ddx39ab, RNA helicase, Danio rerio

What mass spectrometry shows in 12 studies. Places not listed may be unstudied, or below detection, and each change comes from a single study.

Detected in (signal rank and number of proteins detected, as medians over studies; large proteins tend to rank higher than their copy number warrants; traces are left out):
sperm: #240 of 4700 (1 study)
endothelial cells: #190 of 2000 (1 study)
PAC2 cells: #440 of 6400 (1 study)
larval trunk: #460 of 5700 (1 study)
liver: #500 of 5200 (1 study)
atrium: #570 of 5300 (1 study)
larva: #300 of 1300 (1 study)
gastrointestinal tract: #350 of 1700 (1 study)
ventricle: #740 of 5000 (1 study)
eye: #810 of 2700 (1 study)
testis: #640 of 1100 (1 study)
heart: #720 of 1200 (1 study)
embryo: #860 of 1500 (1 study)